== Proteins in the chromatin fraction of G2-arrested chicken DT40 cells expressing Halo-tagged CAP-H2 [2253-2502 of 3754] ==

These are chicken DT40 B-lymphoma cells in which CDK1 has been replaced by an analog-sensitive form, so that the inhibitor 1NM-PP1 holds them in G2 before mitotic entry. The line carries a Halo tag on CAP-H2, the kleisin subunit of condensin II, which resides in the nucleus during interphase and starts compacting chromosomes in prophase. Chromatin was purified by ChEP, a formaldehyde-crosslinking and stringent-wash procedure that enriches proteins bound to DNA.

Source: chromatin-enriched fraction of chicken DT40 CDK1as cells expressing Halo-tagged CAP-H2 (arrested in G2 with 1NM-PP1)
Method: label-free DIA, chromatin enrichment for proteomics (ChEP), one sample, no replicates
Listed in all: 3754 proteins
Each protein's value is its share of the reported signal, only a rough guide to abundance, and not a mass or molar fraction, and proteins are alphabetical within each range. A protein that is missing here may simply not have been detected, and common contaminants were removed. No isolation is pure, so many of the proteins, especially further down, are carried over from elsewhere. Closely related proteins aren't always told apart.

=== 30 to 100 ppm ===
5-MCDG (G/T mismatch DNA glycosylase)
A0A8V0XBB3 (CMP/dCMP-type deaminase domain-containing protein)
A0A8V0Y147 (PWWP domain-containing protein)
A0A8V1A944 (Translation elongation factor EFTs/EF1B dimerisation domain-containing protein)
ABCB5 (ATP-binding cassette sub-family B member 5)
ACAA1 (Acetyl-CoA acyltransferase 1)
ACADL (Long-chain specific acyl-CoA dehydrogenase, mitochondrial)
AFF4 (AF4/FMR2 family member 4)
AGFG1 (ArfGAP with FG repeats 1)
AK1 (Adenylate kinase isoenzyme 1)
ANAPC1 (Anaphase promoting complex subunit 1)
ANKRD52 (Serine/threonine-protein phosphatase 6 regulatory ankyrin repeat subunit C)
APBA3 (Amyloid beta precursor protein binding family A member 3)
ARF3 (ADP-ribosylation factor 3)
ARHGEF2 (Rho/Rac guanine nucleotide exchange factor 2)
ARID4A (AT-rich interaction domain 4A)
ARL14EP (ADP ribosylation factor like GTPase 14 effector protein)
ARMC6 (Armadillo repeat containing 6)
ASH1L (ASH1 like histone lysine methyltransferase)
ASMT (Acetylserotonin O-methyltransferase)
ATP6V1B2 (Vacuolar proton pump subunit B)
BARD1 (BRCA1 associated RING domain 1)
BEND3 (BEN domain containing 3)
BNAS1 (BASH/BLNK N-terminal associated protein 1)
BRD1 (Bromodomain containing 1)
C21orf59 (C21orf59 homolog)
CALR (Calreticulin)
CAMK2D (Calcium/calmodulin-dependent protein kinase type II delta chain)
CAND2 (TATA-binding protein interacting (TIP20) domain-containing protein)
CAPN15 (Calpain 15)
CAPRIN1 (Cell cycle associated protein 1)
CAPZA2 (F-actin-capping protein subunit alpha-2)
CASP6 (Caspase-6)
CDK9 (Cyclin-dependent kinase 9)
CENPF (Centromere protein F)
CENPO (Centromere protein O)
CEP76 (Centrosomal protein of 76 kDa)
CHMP1A (Charged multivesicular body protein 1a)
CHMP1B (Charged multivesicular body protein 1b)
CIAO1 (Probable cytosolic iron-sulfur protein assembly protein CIAO1)
CLK4 (dual-specificity kinase)
CMTR2 (Cap-specific mRNA (nucleoside-2'-O-)-methyltransferase 2)
COMMD9 (COMM domain containing 9)
CRLF3 (Cytokine receptor like factor 3)
DAPP1 (Dual adaptor of phosphotyrosine and 3-phosphoinositides)
DBNL (Drebrin like)
DCK (Deoxycytidine kinase)
DCTN2 (Dynactin subunit 2)
DCUN1D1 (DCN1-like protein 1)
DDA1 (DET1- and DDB1-associated protein 1)
DGCR6 (Protein DGCR6)
DNAAF5 (Dynein axonemal assembly factor 5)
DNAJB6 (DnaJ homolog subfamily B member 6)
DNAJC2 (DnaJ homolog subfamily C member 2)
DNPEP (Aspartyl aminopeptidase)
DPY30 (Dpy-30, histone methyltransferase complex regulatory subunit)
DSCC1 (Sister chromatid cohesion protein DCC1)
DTWD1 (tRNA-uridine aminocarboxypropyltransferase 1)
DTX2 (E3 ubiquitin-protein ligase)
DUSP22 (Dual specificity phosphatase 22)
EAF2 (ELL-associated factor 2)
EBF1 (EBF transcription factor 1)
EEF1B2 (Elongation factor 1-beta)
EHD3 (EH domain containing 3)
eif1ad (Probable RNA-binding protein EIF1AD)
EIF3E (Eukaryotic translation initiation factor 3 subunit E)
ELF1 (E74 like ETS transcription factor 1)
ELP2 (Elongator complex protein 2)
EMC1 (ER membrane protein complex subunit 1)
ENO2 (Gamma-enolase)
ESCO2 (Establishment of sister chromatid cohesion N-acetyltransferase 2)
ESYT2 (Extended synaptotagmin 2)
EXOC4 (Exocyst complex component Sec8)
F2 (Prothrombin)
FAF1 (Fas associated factor 1)
FAM110D (Family with sequence similarity 110 member D)
FBXO38 (F-box protein 38)
FCF1 (FCF1 rRNA-processing protein)
FKBP3 (peptidylprolyl isomerase)
FKBP5 (peptidylprolyl isomerase)
FN1 (Fibronectin)
FPGS (tetrahydrofolate synthase)
GATAD1 (GATA zinc finger domain-containing protein 1)
GBE1 (1,4-alpha-glucan branching enzyme)
GBF1 (Golgi brefeldin A resistant guanine nucleotide exchange factor 1)
GFPT1 (glutamine--fructose-6-phosphate transaminase (isomerizing))
GLS2 (glutaminase)
GOLGA3 (Golgin A3)
GPATCH4 (G patch domain-containing protein 4)
GTF3A (Transcription factor IIIA)
GTF3C3 (Ral transcription factor IIIC subunit 3)
HDAC10 (Histone deacetylase 10)
hdac9 (Histone deacetylase 9)
HSD17B10 (Hydroxysteroid 17-beta dehydrogenase 10)
HSF2 (Heat shock factor protein 2)
HSPA14 (Heat shock protein family A (Hsp70) member 14)
IQGAP3 (IQ motif containing GTPase activating protein 1)
IRF5 (Interferon regulatory factor 5)
KAT8 (Histone acetyltransferase)
KMT5A ([histone H4]-lysine(20) N-methyltransferase)
LAMB3 (Laminin subunit beta 3)
LANCL2 (LanC like 2)
LARP4 (La ribonucleoprotein domain family member 4)
LIN37 (Protein lin-37 homolog)
LLPH (Protein LLP homolog)
LMF2 (Lipase maturation factor)
LOC101748353 (DUF5577 domain-containing protein)
LOC101749138 (C2H2-type domain-containing protein)
LOC422426 (RING-type domain-containing protein)
LRBA (LPS responsive beige-like anchor protein)
LSM12 (Protein LSM12)
MAGT1 (Magnesium transporter protein 1)
MAP1S (Microtubule associated protein 1S)
MCC (MCC regulator of WNT signaling pathway)
MMS19 (MMS19 nucleotide excision repair protein)
MRGBP (MRG domain binding protein)
MSL2 (E3 ubiquitin-protein ligase MSL2)
MSL3 (MSL complex subunit 3)
MZB1 (Marginal zone B and B1 cell specific protein)
NBAS (NBAS subunit of NRZ tethering complex)
NCAPH2 (Condensin-2 complex subunit H2)
NCOA7 (Nuclear receptor coactivator 7)
NEK9 (non-specific serine/threonine protein kinase)
NFKBIB (NFKB inhibitor beta)
NMRK2 (Nicotinamide riboside kinase 2)
NT5DC1 (5'-nucleotidase domain containing 1)
NUBP2 (Cytosolic Fe-S cluster assembly factor NUBP2)
NUDCD2 (NudC domain containing 2)
NUGGC (Dynamin N-terminal domain-containing protein)
OTUD6B (Deubiquitinase OTUD6B)
PAFAH1B2 (1-alkyl-2-acetylglycerophosphocholine esterase)
PGPEP1 (Pyroglutamyl-peptidase I)
PHC2 (Polyhomeotic homolog 2)
PKN2 (protein kinase C)
PMS1 (PMS1 homolog 1, mismatch repair system component)
POLR2F (DNA-directed RNA polymerases I, II, and III subunit RPABC2)
POLR2H (RNA polymerase II subunit H)
POLR3F (DNA-directed RNA polymerase III subunit RPC6)
POU2F1 (POU domain, class 2, transcription factor 1)
PPAT (Amidophosphoribosyltransferase)
PPHLN1 (Periphilin 1)
PPP1R7 (Protein phosphatase 1 regulatory subunit 7)
PREP (Prolyl endopeptidase)
PRORSD1P (PrdX deacylase domain-containing protein 1)
PSMB5 (Proteasome subunit beta)
PSMD4 (26S proteasome non-ATPase regulatory subunit 4)
PSMF1 (Proteasome inhibitor PI31 subunit)
PTPRC (protein-tyrosine-phosphatase)
PWWP2B (PWWP domain containing 2B)
RAB10 (Ras-related protein Rab-10)
RAB2A (Ras-related protein Rab-2A)
RAB3A (Ras-related protein Rab-3)
RAD18 (RING-type E3 ubiquitin transferase)
RAD51B (RAD51 paralog B)
RANBP10 (RAN binding protein 10)
RFX2 (DNA-binding protein RFX2)
RIOK1 (Serine/threonine-protein kinase RIO1)
RNF126 (RING-type E3 ubiquitin transferase)
RNF216 (Ring finger protein 216)
RPA2 (Replication factor A protein 2)
RPL37A (Large ribosomal subunit protein eL43)
RPLP1 (Large ribosomal subunit protein P1)
RRAGC (Ras-related GTP-binding protein)
SARS1 (serine--tRNA ligase)
SAV1 (Salvador family WW domain containing protein 1)
SCCPDH (Saccharopine dehydrogenase-like oxidoreductase)
SCP2 (Sterol carrier protein 2)
SDE2 (Replication stress response regulator SDE2)
SETD1B (Histone-lysine N-methyltransferase SETD1B)
SMAD5 (Mothers against decapentaplegic homolog 5)
SNX1 (Sorting nexin-1)
SP1 (Sp1 transcription factor)
SPCS3 (Signal peptidase complex subunit 3)
SPI1 (Spi-1 proto-onco)
SQLE (Squalene monooxygenase)
SRFBP1 (Serum response factor-binding protein 1)
SSR1 (Translocon-associated protein subunit alpha)
STAMBP (STAM binding protein)
STK4 (Serine/threonine-protein kinase 4)
STRN (Striatin)
SUGP2 (SURP and G-patch domain containing 2)
TARSL2 (threonine--tRNA ligase)
TBC1D15 (TBC1 domain family member 15)
TBCD (Tubulin-specific chaperone D)
TCEA2 (Transcription elongation factor)
TDP1 (Tyrosyl-DNA phosphodiesterase 1)
TPT1 (Translationally-controlled tumor protein homolog)
TRAF3IP3 (TRAF3 interacting protein 3)
TSN (Translin)
TSNAX (Translin-associated protein X)
UAP1 (UDP-N-acetylglucosamine pyrophosphorylase 1)
UBR1 (E3 ubiquitin-protein ligase)
UBR3 (E3 ubiquitin-protein ligase)
UFSP2 (Ufm1-specific protease 2)
UIMC1 (BRCA1-A complex subunit RAP80)
UNC119B (Unc-119 lipid binding chaperone B)
USP24 (Ubiquitin specific peptidase 24)
USP9Y (ubiquitinyl hydrolase 1)
VCPIP1 (ubiquitinyl hydrolase 1)
VEZF1 (Vascular endothelial zinc finger 1)
VPS33B (Vacuolar protein sorting-associated protein 33B)
VPS36 (Vacuolar protein-sorting-associated protein 36)
VTA1 (Vesicle trafficking 1)
WDR37 (WD repeat-containing protein 37)
WDR48 (WD repeat-containing protein 48)
WDR55 (WD repeat-containing protein 55)
WDR59 (GATOR2 complex protein WDR59)
WDR90 (WD repeat domain 90)
WRN (DNA helicase)
XRCC4 (X-ray repair cross complementing 4)
ZBTB44 (Zinc finger and BTB domain containing 44)
ZC3H3 (Zinc finger CCCH-type containing 3)

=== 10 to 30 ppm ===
A0A8V0WZD0 (GDP-D-glucose phosphorylase 1)
ALAS1 (5-aminolevulinate synthase, non-specific, mitochondrial)
AMBRA1 (Autophagy and beclin 1 regulator 1)
ASCC1 (Activating signal cointegrator 1 complex subunit 1)
ascc3 (Activating signal cointegrator 1 complex subunit 3)
ATF7 (Cyclic AMP-dependent transcription factor ATF-7)
C12orf43 (Protein CUSTOS)
CCDC25 (Coiled-coil domain-containing protein 25)
CCP110 (Centriolar coiled-coil protein 110)
CEP112 (Centrosomal protein 112)
CLTA (Clathrin light chain)
DRG2 (Developmentally regulated GTP binding protein 2)
DYNC1I2 (Dynein cytoplasmic 1 intermediate chain 2)
EIF3H (Eukaryotic translation initiation factor 3 subunit H)
FAM105A (Family with sequence similarity 105 member A)
FBXO21 (F-box protein 21)
GID8 (Glucose-induced degradation protein 8 homolog)
GLG1 (Golgi apparatus protein 1)
HDGFRP3 (HDGF like 3)
HEXIM1 (HEXIM P-TEFb complex subunit 1)
HYOU1 (Hypoxia up-regulated protein 1)
KPNA4 (Importin subunit alpha)
LRRC47 (Leucine rich repeat containing 47)
NAA15 (N-alpha-acetyltransferase 15, NatA auxiliary subunit)
NEK2 (non-specific serine/threonine protein kinase)
NHP2 (Ribonucloprotein)
NPEPPS (Aminopeptidase)
NRDC (Nardilysin convertase)
PIP4K2B (Phosphatidylinositol-5-phosphate 4-kinase type 2 beta)
PPP2R5A (Serine/threonine protein phosphatase 2A regulatory subunit)
PRDM15 (PR/SET domain 15)
PSMD9 (Proteasome 26S subunit, non-ATPase 9)
RPA3 (Replication protein A 14 kDa subunit)
SNX3 (Sorting nexin 3)
SRP54 (Signal recognition particle 54 kDa protein)
TADA2B (Transcriptional adaptor 2B)
UBE2T (Ubiquitin conjugating enzyme E2 T)
XRCC5 (X-ray repair cross complementing 5)